Protein content of human HT-1080 fibrosarcoma cells treated with DMSO vehicle (rows 1–256 of 8204)

HT-1080 is a human fibrosarcoma cell line of mesenchymal origin. These cells received 0.1% DMSO for 24 hours, the vehicle control for the LATS1/2 kinase inhibitor NCGC-6782. Whole-cell lysates were analysed by label-free mass spectrometry.

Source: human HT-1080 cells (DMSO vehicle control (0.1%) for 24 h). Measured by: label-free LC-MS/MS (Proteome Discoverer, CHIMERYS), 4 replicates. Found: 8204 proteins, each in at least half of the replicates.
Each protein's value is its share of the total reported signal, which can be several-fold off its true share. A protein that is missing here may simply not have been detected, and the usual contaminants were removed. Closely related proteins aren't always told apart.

VIM (Vimentin) [P08670]: 5%; H4C1 (Histone H4) [P62805]: 2.5%; GAPDH (Glyceraldehyde-3-phosphate dehydrogenase) [P04406]: 1.2%; HSPA8 (Heat shock cognate 71 kDa protein) [P11142]: 1.1%; PKM (Pyruvate kinase PKM) [P14618]: 1.1%; PLEC (Plectin) [Q15149]: 1%; LMNA (Prelamin-A/C) [P02545]: 0.9%; EEF2 (Elongation factor 2) [P13639]: 0.85%; ENO1 (Alpha-enolase) [P06733]: 0.79%; ANXA2 (Annexin A2) [P07355]: 0.78%; AHNAK (Neuroblast differentiation-associated protein AHNAK) [Q09666]: 0.69%; MYH9 (Myosin-9) [P35579]: 0.68%; HSPA5 (Endoplasmic reticulum chaperone BiP) [P11021]: 0.68%; HSPD1 (60 kDa heat shock protein, mitochondrial) [P10809]: 0.65%; ATP5F1B (ATP synthase F(1) complex subunit beta, mitochondrial) [P06576]: 0.62%; HSP90B1 (Endoplasmin) [P14625]: 0.59%; PPIA (Peptidyl-prolyl cis-trans isomerase A) [P62937]: 0.55%; ATP5F1A (ATP synthase F(1) complex subunit alpha, mitochondrial) [P25705]: 0.54%; HNRNPA2B1 (Heterogeneous nuclear ribonucleoproteins A2/B1) [P22626]: 0.51%; HSP90AB1 (Heat shock protein HSP 90-beta) [P08238]: 0.5%; LDHA (L-lactate dehydrogenase A chain) [P00338]: 0.49%; RPS3 (Small ribosomal subunit protein uS3) [P23396]: 0.44%; HNRNPK (Heterogeneous nuclear ribonucleoprotein K) [P61978]: 0.43%; PFN1 (Profilin-1) [P07737]: 0.42%; NCL (Nucleolin) [P19338]: 0.4%; FLNA (Filamin-A) [P21333]: 0.4%.
EEF1A1 (Elongation factor 1-alpha 1) [P68104]: 0.39%; FASN (Fatty acid synthase) [P49327]: 0.38%; HSPA9 (Stress-70 protein, mitochondrial) [P38646]: 0.38%; PRKDC (DNA-dependent protein kinase catalytic subunit) [P78527]: 0.38%; DYNC1H1 (Cytoplasmic dynein 1 heavy chain 1) [Q14204]: 0.36%; ACTN4 (Alpha-actinin-4) [O43707]: 0.36%; HNRNPU (Heterogeneous nuclear ribonucleoprotein U) [Q00839]: 0.35%; LDHB (L-lactate dehydrogenase B chain) [P07195]: 0.34%; FLNB (Filamin-B) [O75369]: 0.33%; HNRNPC (Heterogeneous nuclear ribonucleoproteins C1/C2) [P07910]: 0.31%; ALDOA (Fructose-bisphosphate aldolase A) [P04075]: 0.29%; PPIB (Peptidyl-prolyl cis-trans isomerase B) [P23284]: 0.29%; HSP90AA1 (Heat shock protein HSP 90-alpha) [P07900]: 0.28%; PDIA3 (Protein disulfide-isomerase A3) [P30101]: 0.28%; TUBB (Tubulin beta chain) [P07437]: 0.28%; CALR (Calreticulin) [P27797]: 0.27%; KRT8 (Keratin, type II cytoskeletal 8) [P05787]: 0.27%; CCT8 (T-complex protein 1 subunit theta) [P50990]: 0.27%; ANXA1 (Annexin A1) [P04083]: 0.27%; MDH2 (Malate dehydrogenase, mitochondrial) [P40926]: 0.26%; RPS27A (Ubiquitin-ribosomal protein eS31 fusion protein) [P62979]: 0.26%; KRT18 (Keratin, type I cytoskeletal 18) [P05783]: 0.25%; HNRNPM (Heterogeneous nuclear ribonucleoprotein M) [P52272]: 0.25%; NPM1 (Nucleophosmin) [P06748]: 0.25%; CLTC (Clathrin heavy chain 1) [Q00610]: 0.24%; CCT2 (T-complex protein 1 subunit beta) [P78371]: 0.24%.
DHRS2 (Dehydrogenase/reductase SDR family member 2, mitochondrial) [Q13268]: 0.24%; VCP (Transitional endoplasmic reticulum ATPase) [P55072]: 0.24%; P4HB (Protein disulfide-isomerase) [P07237]: 0.24%; DHX9 (ATP-dependent RNA helicase A) [Q08211]: 0.23%; PGK1 (Phosphoglycerate kinase 1) [P00558]: 0.23%; RPS9 (Small ribosomal subunit protein uS4) [P46781]: 0.23%; PRDX1 (Peroxiredoxin-1) [Q06830]: 0.23%; TPI1 (Triosephosphate isomerase) [P60174]: 0.23%; YWHAE (14-3-3 protein epsilon) [P62258]: 0.23%; XRCC6 (X-ray repair cross-complementing protein 6) [P12956]: 0.22%; CCT3 (T-complex protein 1 subunit gamma) [P49368]: 0.22%; RPL4 (Large ribosomal subunit protein uL4) [P36578]: 0.22%; RACK1 (Small ribosomal subunit protein RACK1) [P63244]: 0.22%; ATP1A1 (Sodium/potassium-transporting ATPase subunit alpha-1) [P05023]: 0.21%; RPSA (Small ribosomal subunit protein uS2) [P08865]: 0.21%; RPL7A (Large ribosomal subunit protein eL8) [P62424]: 0.21%; TUFM (Elongation factor Tu, mitochondrial) [P49411]: 0.21%; CCT5 (T-complex protein 1 subunit epsilon) [P48643]: 0.21%; PDIA6 (Protein disulfide-isomerase A6) [Q15084]: 0.2%; VCL (Vinculin) [P18206]: 0.2%; CFL1 (Cofilin-1) [P23528]: 0.19%; RPN1 (Dolichyl-diphosphooligosaccharide--protein glycosyltransferase subunit 1) [P04843]: 0.19%; DDX21 (Nucleolar RNA helicase 2) [Q9NR30]: 0.19%; ILF3 (Interleukin enhancer-binding factor 3) [Q12906]: 0.19%; TCP1 (T-complex protein 1 subunit alpha) [P17987]: 0.19%; RPL6 (Large ribosomal subunit protein eL6) [Q02878]: 0.18%.
RPS3A (Small ribosomal subunit protein eS1) [P61247]: 0.18%; ANXA5 (Annexin A5) [P08758]: 0.18%; CCT7 (T-complex protein 1 subunit eta) [Q99832]: 0.18%; RPS2 (Small ribosomal subunit protein uS5) [P15880]: 0.18%; SYNCRIP (Heterogeneous nuclear ribonucleoprotein Q) [O60506]: 0.17%; LRPPRC (Leucine-rich PPR motif-containing protein, mitochondrial) [P42704]: 0.17%; RPS8 (Small ribosomal subunit protein eS8) [P62241]: 0.17%; RPL13 (Large ribosomal subunit protein eL13) [P26373]: 0.17%; CCT4 (T-complex protein 1 subunit delta) [P50991]: 0.17%; RAB7A (Ras-related protein Rab-7a) [P51149]: 0.17%; SFPQ (Splicing factor, proline- and glutamine-rich) [P23246]: 0.17%; ACTN1 (Alpha-actinin-1) [P12814]: 0.17%; ITGB1 (Integrin beta-1) [P05556]: 0.17%; IQGAP1 (Ras GTPase-activating-like protein IQGAP1) [P46940]: 0.17%; TFRC (Transferrin receptor protein 1) [P02786]: 0.16%; YWHAZ (14-3-3 protein zeta/delta) [P63104]: 0.16%; CKAP4 (Cytoskeleton-associated protein 4) [Q07065]: 0.16%; RPS13 (Small ribosomal subunit protein uS15) [P62277]: 0.16%; RPL7 (Large ribosomal subunit protein uL30) [P18124]: 0.16%; PDIA4 (Protein disulfide-isomerase A4) [P13667]: 0.16%; GANAB (Neutral alpha-glucosidase AB) [Q14697]: 0.16%; LGALS1 (Galectin-1) [P09382]: 0.16%; VDAC1 (Non-selective voltage-gated ion channel VDAC1) [P21796]: 0.16%; EIF4A1 (Eukaryotic initiation factor 4A-I) [P60842]: 0.16%; RPL10A (Large ribosomal subunit protein uL1) [P62906]: 0.16%; RAN (GTP-binding nuclear protein Ran) [P62826]: 0.15%.
RPS18 (Small ribosomal subunit protein uS13) [P62269]: 0.15%; RPLP0 (Large ribosomal subunit protein uL10) [P05388]: 0.15%; RPL18 (Large ribosomal subunit protein eL18) [Q07020]: 0.15%; MSN (Moesin) [P26038]: 0.15%; DDX5 (Probable ATP-dependent RNA helicase DDX5) [P17844]: 0.14%; H3C1 (Histone H3.1) [P68431]: 0.14%; SND1 (Staphylococcal nuclease domain-containing protein 1) [Q7KZF4]: 0.14%; TKT (Transketolase) [P29401]: 0.14%; RPS4X (Small ribosomal subunit protein eS4, X isoform) [P62701]: 0.14%; NONO (Non-POU domain-containing octamer-binding protein) [Q15233]: 0.14%; RPS11 (Small ribosomal subunit protein uS17) [P62280]: 0.14%; SPTAN1 (Spectrin alpha chain, non-erythrocytic 1) [Q13813]: 0.14%; RPL27A (Large ribosomal subunit protein uL15) [P46776]: 0.14%; PHB2 (Prohibitin-2) [Q99623]: 0.14%; EEF1G (Elongation factor 1-gamma) [P26641]: 0.14%; RPL14 (Large ribosomal subunit protein eL14) [P50914]: 0.14%; PRDX6 (Peroxiredoxin-6) [P30041]: 0.14%; RPS6 (Small ribosomal subunit protein eS6) [P62753]: 0.14%; TLN1 (Talin-1) [Q9Y490]: 0.14%; XRCC5 (X-ray repair cross-complementing protein 5) [P13010]: 0.14%; PHB1 (Prohibitin 1) [P35232]: 0.13%; RPL12 (Large ribosomal subunit protein uL11) [P30050]: 0.13%; CD44 (CD44 antigen) [P16070]: 0.13%; RPS16 (Small ribosomal subunit protein uS9) [P62249]: 0.13%; ATP2A2 (Sarcoplasmic/endoplasmic reticulum calcium ATPase 2) [P16615]: 0.13%; RPS7 (Small ribosomal subunit protein eS7) [P62081]: 0.13%.
RPL3 (Large ribosomal subunit protein uL3) [P39023]: 0.13%; ITGA2 (Integrin alpha-2) [P17301]: 0.13%; ACLY (ATP-citrate synthase) [P53396]: 0.13%; CANX (Calnexin) [P27824]: 0.13%; VDAC2 (Non-selective voltage-gated ion channel VDAC2) [P45880]: 0.13%; CLIC1 (Chloride intracellular channel protein 1) [O00299]: 0.12%; LMNB1 (Lamin-B1) [P20700]: 0.12%; RPS20 (Small ribosomal subunit protein uS10) [P60866]: 0.12%; HSPA4 (Heat shock 70 kDa protein 4) [P34932]: 0.12%; MATR3 (Matrin-3) [P43243]: 0.12%; SF3B1 (Splicing factor 3B subunit 1) [O75533]: 0.12%; SERPINH1 (Serpin H1) [P50454]: 0.12%; SNRNP200 (U5 small nuclear ribonucleoprotein 200 kDa helicase) [O75643]: 0.12%; EIF3A (Eukaryotic translation initiation factor 3 subunit A) [Q14152]: 0.12%; HNRNPA3 (Heterogeneous nuclear ribonucleoprotein A3) [P51991]: 0.12%; SPTBN1 (Spectrin beta chain, non-erythrocytic 1) [Q01082]: 0.12%; RPL5 (Large ribosomal subunit protein uL18) [P46777]: 0.12%; MKI67 (Proliferation marker protein Ki-67) [P46013]: 0.12%; GCN1 (Stalled ribosome sensor GCN1) [Q92616]: 0.12%; SLC25A3 (Solute carrier family 25 member 3) [Q00325]: 0.11%; RPL26 (Large ribosomal subunit protein uL24) [P61254]: 0.11%; CSE1L (Exportin-2) [P55060]: 0.11%; RRBP1 (Ribosome-binding protein 1) [Q9P2E9]: 0.11%; SF3B3 (Splicing factor 3B subunit 3) [Q15393]: 0.11%; RPL11 (Large ribosomal subunit protein uL5) [P62913]: 0.11%; NUMA1 (Nuclear mitotic apparatus protein 1) [Q14980]: 0.11%.
RPL13A (Large ribosomal subunit protein uL13) [P40429]: 0.11%; PSMD2 (26S proteasome non-ATPase regulatory subunit 2) [Q13200]: 0.11%; TGM2 (Protein-glutamine gamma-glutamyltransferase 2) [P21980]: 0.11%; HDLBP (Vigilin) [Q00341]: 0.11%; TRIM28 (Transcription intermediary factor 1-beta) [Q13263]: 0.11%; TARS1 (Threonine--tRNA ligase 1, cytoplasmic) [P26639]: 0.11%; PA2G4 (Proliferation-associated protein 2G4) [Q9UQ80]: 0.11%; SRSF1 (Serine/arginine-rich splicing factor 1) [Q07955]: 0.11%; RUVBL2 (RuvB-like 2) [Q9Y230]: 0.11%; HYOU1 (Hypoxia up-regulated protein 1) [Q9Y4L1]: 0.11%; HSPE1 (10 kDa heat shock protein, mitochondrial) [P61604]: 0.11%; EIF4G1 (Eukaryotic translation initiation factor 4 gamma 1) [Q04637]: 0.11%; PRPF8 (Pre-mRNA-processing-splicing factor 8) [Q6P2Q9]: 0.11%; CCT6A (T-complex protein 1 subunit zeta) [P40227]: 0.1%; RPL15 (Large ribosomal subunit protein eL15) [P61313]: 0.1%; H2BC12 (Histone H2B type 1-K) [O60814]: 0.1%; EPRS1 (Bifunctional glutamate/proline--tRNA ligase) [P07814]: 0.1%; TPR (Nucleoprotein TPR) [P12270]: 0.1%; YWHAQ (14-3-3 protein theta) [P27348]: 0.1%; PSMC2 (26S proteasome regulatory subunit 7) [P35998]: 0.1%; GART (Trifunctional purine biosynthetic protein adenosine-3) [P22102]: 0.1%; RPS14 (Small ribosomal subunit protein uS11) [P62263]: 0.099%; DARS1 (Aspartate--tRNA ligase, cytoplasmic) [P14868]: 0.099%; KPNB1 (Importin subunit beta-1) [Q14974]: 0.099%; SHMT2 (Serine hydroxymethyltransferase, mitochondrial) [P34897]: 0.099%; HK1 (Hexokinase-1) [P19367]: 0.099%.
MYOF (Myoferlin) [Q9NZM1]: 0.099%; ILF2 (Interleukin enhancer-binding factor 2) [Q12905]: 0.097%; RPL23 (Large ribosomal subunit protein uL14) [P62829]: 0.097%; LMNB2 (Lamin-B2) [Q03252]: 0.096%; PARP1 (Poly [ADP-ribose] polymerase 1) [P09874]: 0.096%; C1QBP (Complement component 1 Q subcomponent-binding protein, mitochondrial) [Q07021]: 0.096%; UBA1 (Ubiquitin-like modifier-activating enzyme 1) [P22314]: 0.096%; RPL23A (Large ribosomal subunit protein uL23) [P62750]: 0.096%; HNRNPD (Heterogeneous nuclear ribonucleoprotein D0) [Q14103]: 0.096%; HMGA1 (High mobility group protein HMG-I/HMG-Y) [P17096]: 0.096%; RPL17 (Large ribosomal subunit protein uL22) [P18621]: 0.095%; RARS1 (Arginine--tRNA ligase, cytoplasmic) [P54136]: 0.094%; RPN2 (Dolichyl-diphosphooligosaccharide--protein glycosyltransferase subunit 2) [P04844]: 0.093%; ATIC (Bifunctional purine biosynthesis protein ATIC) [P31939]: 0.092%; ANPEP (Aminopeptidase N) [P15144]: 0.09%; TXNDC5 (Thioredoxin domain-containing protein 5) [Q8NBS9]: 0.089%; H3-7 (Histone H3-7) [Q5TEC6]: 0.089%; RPL8 (Large ribosomal subunit protein uL2) [P62917]: 0.089%; DHX15 (ATP-dependent RNA helicase DHX15) [O43143]: 0.088%; HNRNPR (Heterogeneous nuclear ribonucleoprotein R) [O43390]: 0.088%; RPL9 (Large ribosomal subunit protein uL6) [P32969]: 0.088%; RPS25 (Small ribosomal subunit protein eS25) [P62851]: 0.087%; RUVBL1 (RuvB-like 1) [Q9Y265]: 0.087%; IARS1 (Isoleucine--tRNA ligase, cytoplasmic) [P41252]: 0.087%; PAICS (Bifunctional phosphoribosylaminoimidazole carboxylase/phosphoribosylaminoimidazole succinocarboxamide synthetase) [P22234]: 0.086%; COPA (Coatomer subunit alpha) [P53621]: 0.084%.
RPS19 (Small ribosomal subunit protein eS19) [P39019]: 0.084%; HSPH1 (Heat shock protein 105 kDa) [Q92598]: 0.084%; GDI2 (Rab GDP dissociation inhibitor beta) [P50395]: 0.083%; RPS15A (Small ribosomal subunit protein uS8) [P62244]: 0.082%; HNRNPF (Heterogeneous nuclear ribonucleoprotein F) [P52597]: 0.082%; IMPDH2 (Inosine-5'-monophosphate dehydrogenase 2) [P12268]: 0.081%; WDR1 (WD repeat-containing protein 1) [O75083]: 0.081%; G3BP1 (Ras GTPase-activating protein-binding protein 1) [Q13283]: 0.08%; EEF1D (Elongation factor 1-delta) [P29692]: 0.08%; EIF2S1 (Eukaryotic translation initiation factor 2 subunit 1) [P05198]: 0.079%; PRKCSH (Glucosidase 2 subunit beta) [P14314]: 0.079%; NUDC (Nuclear migration protein nudC) [Q9Y266]: 0.079%; SLC25A5 (ADP/ATP translocase 2) [P05141]: 0.078%; EFTUD2 (116 kDa U5 small nuclear ribonucleoprotein component) [Q15029]: 0.077%; EIF3C (Eukaryotic translation initiation factor 3 subunit C) [Q99613]: 0.077%; SUPT16H (FACT complex subunit SPT16) [Q9Y5B9]: 0.077%; CAND1 (Cullin-associated NEDD8-dissociated protein 1) [Q86VP6]: 0.077%; CS (Citrate synthase, mitochondrial) [O75390]: 0.076%; SNRPD2 (Small nuclear ribonucleoprotein Sm D2) [P62316]: 0.076%; IMMT (MICOS complex subunit MIC60) [Q16891]: 0.076%; CAP1 (Adenylyl cyclase-associated protein 1) [Q01518]: 0.076%; SLC3A2 (Amino acid transporter heavy chain SLC3A2) [P08195]: 0.076%; DDX17 (Probable ATP-dependent RNA helicase DDX17) [Q92841]: 0.075%; EIF2S3 (Eukaryotic translation initiation factor 2 subunit 3) [P41091]: 0.075%; PSMC1 (26S proteasome regulatory subunit 4) [P62191]: 0.075%; RPLP2 (Large ribosomal subunit protein P2) [P05387]: 0.075%.
SF3A1 (Splicing factor 3A subunit 1) [Q15459]: 0.074%; PRDX3 (Thioredoxin-dependent peroxide reductase, mitochondrial) [P30048]: 0.074%; PTBP1 (Polypyrimidine tract-binding protein 1) [P26599]: 0.074%; TRAP1 (Heat shock protein 75 kDa, mitochondrial) [Q12931]: 0.073%; SRPRA (Signal recognition particle receptor subunit alpha) [P08240]: 0.073%; PSMD11 (26S proteasome non-ATPase regulatory subunit 11) [O00231]: 0.073%; MCM3 (DNA replication licensing factor MCM3) [P25205]: 0.073%; RPS26 (Small ribosomal subunit protein eS26) [P62854]: 0.072%; EIF3L (Eukaryotic translation initiation factor 3 subunit L) [Q9Y262]: 0.072%; RPL22 (Large ribosomal subunit protein eL22) [P35268]: 0.072%; EIF3B (Eukaryotic translation initiation factor 3 subunit B) [P55884]: 0.071%; RPS10 (Small ribosomal subunit protein eS10) [P46783]: 0.071%; DDB1 (DNA damage-binding protein 1) [Q16531]: 0.07%; PGAM1 (Phosphoglycerate mutase 1) [P18669]: 0.07%; LARS1 (Leucine--tRNA ligase, cytoplasmic) [Q9P2J5]: 0.07%; ACO2 (Aconitate hydratase, mitochondrial) [Q99798]: 0.07%; PSMD1 (26S proteasome non-ATPase regulatory subunit 1) [Q99460]: 0.07%; RTN4 (Reticulon-4) [Q9NQC3]: 0.07%; MTHFD1 (C-1-tetrahydrofolate synthase, cytoplasmic) [P11586]: 0.07%; NARS1 (Asparagine--tRNA ligase, cytoplasmic) [O43776]: 0.069%; RPL27 (Large ribosomal subunit protein eL27) [P61353]: 0.069%; PCNA (Proliferating cell nuclear antigen) [P12004]: 0.068%.

Vimentin is the most abundant protein, as expected for a mesenchymal line. Large cytoskeletal and cortical proteins are also near the top, including plectin, AHNAK, non-muscle myosin-9, filamins and annexin A2, along with glycolytic enzymes such as GAPDH, pyruvate kinase and enolase.